ERMP1 (Endoplasmic reticulum metallopeptidase 1) in Homo sapiens (entries 1 to 251 of 755)

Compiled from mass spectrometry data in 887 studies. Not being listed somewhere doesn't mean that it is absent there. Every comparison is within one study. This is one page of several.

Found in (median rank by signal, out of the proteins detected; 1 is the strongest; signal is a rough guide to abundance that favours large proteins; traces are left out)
pancreatic stroma; no. 130 of 5300 (1 study)
granulosa cells; no. 190 of 4000 (4 studies, 110 to 270)
pericytes; no. 300 of 6500 (1 study)
urothelial tumoroids; no. 270 of 3800 (1 study)
RMG-1 cells; no. 240 of 2500 (1 study)
urothelial tumor cells; no. 290 of 3700 (1 study)
exocrine pancreas parenchyma; no. 370 of 5900 (1 study)
induced hepatocytes; no. 500 of 5900 (1 study)
soleus muscle; no. 500 of 5800 (1 study)
pericytes (Homo sapiens with Human immunodeficiency virus 1 with Severe acute respiratory syndrome coronavirus 2); no. 560 of 6500 (1 study)
intestinal epithelial cell monolayers; no. 510 of 5500 (1 study)
hepatocyte-like cells; no. 440 of 3300 (1 study)
pericytes (Homo sapiens with Severe acute respiratory syndrome coronavirus 2); no. 640 of 6500 (1 study)
NUGC-4 cells; no. 400 of 2300 (1 study)
MCF7 and T47D cells; no. 730 of 7400 (1 study)
prostate cancer organoids; no. 710 of 7100 (1 study)
CD8+ T cell clones; no. 450 of 2800 (1 study)
mammary xenograft tumor (Homo sapiens with Mus musculus); no. 770 of 8100 (1 study)
BT-20 cells; no. 710 of 6000 (2 studies, 540 to 880)
HT-29 cells; no. 830 of 7500 (5 studies, 270 to 2200)
oocytes; no. 420 of 1900 (1 study)
adrenal medulla; no. 480 of 2400 (1 study)
enteroids; no. 770 of 6300 (1 study)
PEO1 cells; no. 770 of 6300 (1 study)
urinary bladder; no. 560 of 3100 (2 studies, 230 to 890)
TT cells; no. 920 of 8100 (1 study)
intestinal organoid monolayers (Homo sapiens with microbial community); no. 820 of 6300 (1 study)
UT-7 cells; no. 800 of 5900 (1 study)
AML blasts; no. 800 of 5800 (2 studies, 620 to 970)
THP-1 cells (Homo sapiens with Mycobacterium marinum); no. 580 of 3100 (1 study)
placenta barrier model; no. 890 of 7000 (1 study)
3D bone model; no. 620 of 3300 (1 study)
RT-112 cells; no. 540 of 2600 (1 study)
proximal tubular epithelial cells; no. 850 of 6400 (1 study)
N/TERT-1 keratinocytes; no. 910 of 6900 (1 study)
LS1034 cells; no. 990 of 7900 (1 study)
meningioma; no. 450 of 1600 (2 studies, 300 to 610)
Huh7 cells (Homo sapiens with SARS coronavirus); no. 910 of 6500 (1 study)
head and neck squamous cell carcinoma tumor; no. 1100 of 9200 (1 study)
MDA-MB-415 cells; no. 730 of 4000 (1 study)
peripheral blood AML blasts; no. 860 of 5500 (1 study)
esophageal epithelium; no. 580 of 2500 (1 study)
pancreatic cancer cells; no. 920 of 6300 (3 studies, 280 to 3000)
Flp-In T-REx 293 cells; no. 1100 of 8300 (1 study)
patient-derived tumoroids; no. 960 of 6600 (1 study)
skin organoid epidermis; no. 1000 of 7100 (1 study)
iPSC-derived cardioids; no. 810 of 4600 (1 study)
colorectal cancer organoids; no. 980 of 6300 (2 studies, 700 to 1300)
peripheral blood leukemia cells; no. 940 of 5600 (3 studies, 920 to 1200)
NCI-H292 cells; no. 560 of 2000 (1 study)
MIA PaCa-2 cells; no. 940 of 5600 (10 studies, middle half 780 to 990)
KM12SM cells; no. 1000 of 6700 (1 study)
AML cells; no. 970 of 5700 (3 studies, 740 to 3900)
endometrial organoids; no. 420 of 1100 (1 study)
THP-1 macrophages; no. 910 of 4800 (8 studies, middle half 780 to 1100)
BxPC-3 cells; no. 760 of 3400 (2 studies)
CD34+ bone marrow cells; no. 860 of 4100 (1 study)
Huh7 cells (Homo sapiens with MERS coronavirus); no. 1100 of 6900 (1 study)
OE33 cells; no. 920 of 4600 (2 studies, 650 to 1200)
ovarian carcinoma; no. 940 of 4400 (1 study)
mobilized peripheral blood CD34+ cells; no. 1300 of 8300 (1 study)
MCF7-TR cells; no. 510 of 1300 (1 study)
bile duct; no. 970 of 4600 (1 study)
organotypic epidermis; no. 1200 of 6700 (1 study)
thyroid gland; no. 910 of 4000 (3 studies, 340 to 1300)
colon organoids; no. 1100 of 5400 (2 studies, 980 to 1100)
SET-2 cells; no. 1100 of 5900 (1 study)
prostate tumor orthograft (Homo sapiens with Mus musculus); no. 790 of 3000 (1 study)
H441 cells; no. 1300 of 7600 (3 studies, 1200 to 3000)
acute myeloid leukemia cells; no. 970 of 4300 (1 study)
HEL cells; no. 1100 of 5500 (1 study)
cervical squamous cell carcinoma cells; no. 1200 of 6300 (1 study)
SU.86.86 cells; no. 1300 of 7900 (1 study)
Mono-Mac-6 cells; no. 1200 of 6000 (1 study)
brain organoids (Homo sapiens with Oropouche virus); no. 1100 of 5200 (1 study)
pancreatic neuroendocrine neoplasm; no. 1300 of 7000 (1 study)
H292 cells; no. 640 of 1700 (1 study)
trophoblast stem cells; no. 1100 of 5200 (2 studies)
bladder cancer cell lines; no. 1100 of 4900 (1 study)
HBLAK cells; no. 790 of 2400 (1 study)
NCI-H660 cells; no. 1600 of 9500 (1 study)
TEX cells; no. 1300 of 6800 (1 study)
OECM-1 cells; no. 1300 of 6700 (1 study)
leukemic stem/progenitor cells; no. 1500 of 7800 (1 study)
synovial membrane; no. 1400 of 7000 (1 study)
OV231 cells; no. 1400 of 7200 (1 study)
colon goblet cells; no. 1400 of 6800 (1 study)
1411H cells; no. 780 of 2100 (1 study)
H460 cells; no. 1400 of 6500 (1 study)
jejunal enteroids; no. 1400 of 6700 (1 study)
bronchial epithelial cells; no. 1200 of 4600 (2 studies, 510 to 1800)
retinal pigment epithelium; no. 1500 of 7100 (1 study)
UPMM2 cells; no. 950 of 3000 (1 study)
MV4-11 cells; no. 1400 of 6300 (6 studies, 860 to 2900)
THP-1 macrophages (Homo sapiens with Vaccinia virus); no. 1500 of 7200 (1 study)
HCC1937 cells; no. 1100 of 4100 (1 study)
temporal artery; no. 1200 of 4200 (1 study)
colorectal adenoma; no. 1300 of 5200 (2 studies, 750 to 1800)
CD8+ CAR-T cells; no. 1400 of 6400 (1 study)
SW1463 cells; no. 1700 of 8600 (1 study)
CD4+ T cells; no. 1600 of 7700 (2 studies, 1400 to 1700)
HCCLM3 cells; no. 1400 of 5800 (1 study)
maternal-fetal contact region; no. 640 of 1200 (1 study)
Panc 10.05 cells; no. 1400 of 5500 (1 study)
MCF-7 cells; no. 1300 of 4600 (30 studies, middle half 920 to 1700)
H4 neuroglioma cells; no. 1100 of 3500 (1 study)
KM12C cells; no. 1500 of 6800 (1 study)
epidermal keratinocytes; no. 1100 of 3400 (2 studies, 810 to 1400)
hepatic progenitor cells; no. 1100 of 3400 (1 study)
HepG2 cells; no. 1400 of 5800 (21 studies, middle half 1100 to 2000)
ARPE-19 cells; no. 1500 of 6600 (2 studies)
MKN45 cells; no. 930 of 2400 (1 study)
intestine; no. 960 of 2600 (1 study)
cancer cell lines; no. 1500 of 6600 (1 study)
adrenal gland; no. 1500 of 6300 (3 studies, 1200 to 1600)
monocyte-derived macrophages; no. 1200 of 4300 (9 studies, middle half 810 to 2300)
K029A cells; no. 1500 of 6600 (1 study)
UPMM3 cells; no. 1100 of 3200 (1 study)
limbal epithelial stem cells; no. 1200 of 4100 (1 study)
tear fluid; no. 970 of 2600 (2 studies, 720 to 1200)
MM6 cells; no. 1500 of 5900 (1 study)
Calu-3 cells (Homo sapiens with Severe acute respiratory syndrome coronavirus 2); no. 1700 of 7400 (4 studies, 1400 to 2300)
CD34+ hematopoietic stem/progenitor cells; no. 1600 of 7000 (1 study)
GP2d cells; no. 1500 of 6200 (1 study)
iris; no. 1000 of 2800 (1 study)
A549 cells (Homo sapiens with Influenza A virus); no. 1600 of 7100 (4 studies, 1500 to 2000)
gastric cancer cell lines; no. 1700 of 7500 (1 study)
KURAMOCHI cells; no. 1400 of 5100 (1 study)
ME-1 cells; no. 1500 of 5800 (1 study)
OVSAHO cells; no. 1400 of 5000 (1 study)
MUTZ-3 cells; no. 1300 of 4200 (1 study)
IGROV1 cells; no. 1400 of 5200 (1 study)
urothelial cells; no. 1800 of 7500 (1 study)
ovarian tumor; no. 1700 of 7300 (3 studies, 1200 to 1800)
liver spheroids; no. 1600 of 5900 (1 study)
Capan-2 cells; no. 1400 of 4900 (1 study)
colon; no. 1400 of 4400 (5 studies, 720 to 2800)
liver metastasis; no. 1700 of 7000 (1 study)
A549 cells (Homo sapiens with Severe acute respiratory syndrome coronavirus 2); no. 1500 of 5500 (2 studies, 1500 to 1600)
A431 cells; no. 1600 of 6200 (4 studies, 960 to 1900)
bone marrow; no. 1300 of 3800 (2 studies, 1100 to 1500)
craniopharyngioma; no. 1300 of 3600 (1 study)
dermal microvascular endothelial cells; no. 1700 of 6700 (2 studies, 1600 to 1800)
Calu-3 cells; no. 1800 of 7400 (2 studies, 1400 to 2200)
PSN1 cells; no. 2000 of 8900 (1 study)
urothelial cells (Homo sapiens with BK polyomavirus); no. 1800 of 7500 (1 study)
kidney cortex; no. 1400 of 4600 (2 studies, 1300 to 1600)
occipital artery; no. 1400 of 4200 (1 study)
peripheral blood leukocytes; no. 1400 of 4100 (1 study)
esophagus; no. 1200 of 3400 (5 studies, 380 to 1900)
OE19 cells; no. 1200 of 3200 (1 study)
iPSC-derived macrophages; no. 1400 of 4500 (4 studies, 930 to 1500)
lung microvascular endothelial cells; no. 1500 of 4600 (1 study)
HPAC cells; no. 1100 of 2400 (3 studies, 680 to 1600)
HPAF-II cells; no. 1100 of 2700 (3 studies, 1000 to 1600)
A549-ACE2 cells; no. 1700 of 6000 (2 studies, 1000 to 2300)
Hs 578T cells; no. 1700 of 5800 (1 study)
THP-1 cells; no. 1500 of 4600 (16 studies, middle half 1000 to 2100)
cytotrophoblast progenitor cells; no. 1200 of 2900 (1 study)
cultured breast cell line; no. 1800 of 6900 (1 study)
A549 cells (Homo sapiens with Simian adenovirus Y25 with Severe acute respiratory syndrome coronavirus 2); no. 1800 of 6400 (1 study)
kidney tubular epithelial cells; no. 2100 of 9200 (1 study)
testis; no. 1700 of 5700 (1 study)
2-cell embryo; no. 1700 of 6100 (1 study)
hepatic stellate cells; no. 1800 of 6400 (1 study)
pluripotent stem cells; no. 1700 of 5600 (1 study)
HepAD38 cells; no. 1500 of 4400 (1 study)
embryo; no. 770 of 1200 (1 study)
HEL92.1.7 cells; no. 1700 of 5800 (1 study)
OVCAR-3 cells; no. 2100 of 8700 (2 studies, 1100 to 3100)
A549-ACE2 cells (Homo sapiens with Severe acute respiratory syndrome coronavirus 2); no. 1800 of 6000 (2 studies, 1100 to 2400)
breast tumor; no. 1500 of 4100 (7 studies, 760 to 1800)
UM-UC-3 cells; no. 1600 of 5200 (1 study)
HT-1080 cells; no. 2100 of 8500 (2 studies)
ACH-3P cells; no. 1200 of 2600 (1 study)
pancreas; no. 1800 of 6200 (3 studies, 1400 to 2200)
SK-BR-3 cells; no. 1700 of 5600 (3 studies, 810 to 1800)
A549-hACE2 cells (Homo sapiens with Severe acute respiratory syndrome coronavirus 2); no. 1900 of 6700 (1 study)
NALM-6 cells; no. 2100 of 8100 (1 study)
A549-hACE2 cells; no. 1900 of 6700 (1 study)
MDA-MB-468 cells; no. 1700 of 5600 (5 studies, 1300 to 1900)
Hep3B2.1-7 cells; no. 1900 of 6600 (1 study)
kidney tubules; no. 1700 of 5000 (1 study)
LNCaP cells; no. 1800 of 6000 (7 studies, 550 to 3400)
embryoid bodies; no. 2300 of 9500 (1 study)
giant cell tumor of bone cells; no. 2000 of 7000 (1 study)
A549 cells; no. 1900 of 6300 (26 studies, middle half 1500 to 2300)
KM12L4a cells; no. 1800 of 5600 (1 study)
NCI-H1568 cells; no. 2000 of 7200 (1 study)
SW620 cells; no. 2000 of 6800 (3 studies, 1800 to 2200)
epidermis; no. 1200 of 2300 (3 studies, 920 to 1700)
endothelial colony forming cells; no. 2200 of 8300 (1 study)
brainstem; no. 1500 of 4000 (1 study)
Merkel cell carcinoma xenograft tumor (Homo sapiens with Mus musculus); no. 2500 of 11000 (1 study)
blood platelets; no. 1600 of 4100 (1 study)
valve interstitial cells; no. 2100 of 7600 (1 study)
LNCaP AI cells; no. 2000 of 6700 (1 study)
KYSE-270 cells; no. 2200 of 8300 (1 study)
liver sinusoidal endothelial cells; no. 2000 of 6800 (1 study)
iPSC-derived cardiomyocytes; no. 2000 of 6400 (4 studies, 1500 to 2600)
MCF10A cells; no. 1900 of 6000 (8 studies, middle half 1700 to 2000)
A549 cells (Homo sapiens with Human adenovirus C serotype 5); no. 1900 of 5600 (1 study)
CD4+ CAR-T cells; no. 1800 of 5100 (1 study)
lung; no. 1900 of 5800 (5 studies, 1500 to 4200)
bronchial epithelial cells (Homo sapiens with Severe acute respiratory syndrome-related coronavirus); no. 1800 of 5400 (1 study)
liver endothelial cells; no. 2300 of 8400 (1 study)
germinal vesicle oocytes; no. 1900 of 6000 (1 study)
NB1 cells; no. 2300 of 8300 (2 studies, 1600 to 3000)
Caco-2 cells; no. 1800 of 4900 (4 studies, 1600 to 3000)
microglia; no. 2100 of 7200 (1 study)
22Rv1 cells; no. 1900 of 5600 (6 studies, 1800 to 3500)
kidney tubulointerstitium; no. 2100 of 6800 (1 study)
ovarian clear cell carcinoma cells; no. 2000 of 6100 (1 study)
substantia nigra; no. 1800 of 5000 (2 studies, 1800 to 1900)
prostate cancer cells; no. 2400 of 8400 (2 studies, 1500 to 3300)
NUGC cells; no. 1200 of 2200 (1 study)
cultured cancer cells; no. 2400 of 8300 (1 study)
bronchial epithelial cells (Homo sapiens with Severe acute respiratory syndrome coronavirus 2); no. 1900 of 5400 (1 study)
hESC-derived organoids; no. 2200 of 7200 (1 study)
pheochromocytoma cells; no. 1600 of 3600 (1 study)
AsPC-1 cells; no. 2100 of 6700 (1 study)
HaCaT cells; no. 2300 of 7500 (4 studies, 1400 to 3400)
mesangial cells; no. 2200 of 6800 (1 study)
left ventricle; no. 2100 of 6200 (3 studies, 2000 to 2700)
T47D cells; no. 1600 of 3800 (7 studies, 1100 to 1800)
Ishikawa cells; no. 2000 of 5400 (2 studies, 1300 to 2600)
MOLM-13 cells; no. 2000 of 5800 (3 studies, 1300 to 2400)
brain microvascular endothelial cells; no. 2000 of 5300 (3 studies, 1900 to 3100)
RERF-LC-KJ cells; no. 1500 of 3300 (1 study)
CHP-212 cells; no. 1200 of 1900 (1 study)
blood outgrowth endothelial cells; no. 2400 of 8300 (1 study)
iPSC-derived retinal pigment epithelium; no. 2300 of 7600 (1 study)
KM12 cells; no. 2000 of 5500 (2 studies, 1600 to 2400)
NIH:OVCAR-3 cells; no. 1900 of 4900 (1 study)
meninges; no. 1400 of 2800 (2 studies, 1000 to 1800)
SUM159PT cells; no. 2000 of 5600 (5 studies, 1600 to 4100)
iPSC-derived astrocytes; no. 2200 of 6800 (3 studies, 1900 to 2500)
PLB-985 cells; no. 2100 of 5900 (1 study)
pleura; no. 2000 of 5500 (1 study)
stem cell-derived cardiomyocyte aggregates; no. 1700 of 4000 (1 study)
thyroid; no. 1200 of 2100 (2 studies, 1000 to 1500)
anterior lens capsule; no. 2000 of 5500 (1 study)
nasal epithelium ALI culture; no. 1800 of 4300 (1 study)
skin; no. 1800 of 4200 (6 studies, 380 to 2500)
SK-MEL-28 cells; no. 2900 of 11000 (1 study)
cortical organoids; no. 1900 of 4800 (3 studies, 1300 to 4000)
iPSC-derived midbrain progenitor cells; no. 2300 of 6700 (1 study)
Huh7 cells; no. 2400 of 7300 (10 studies, middle half 1700 to 2700)
EBC-1 cells; no. 2300 of 7100 (1 study)
internal thoracic artery endothelial cells; no. 1500 of 3000 (1 study)
KG-1a cells; no. 2200 of 6000 (1 study)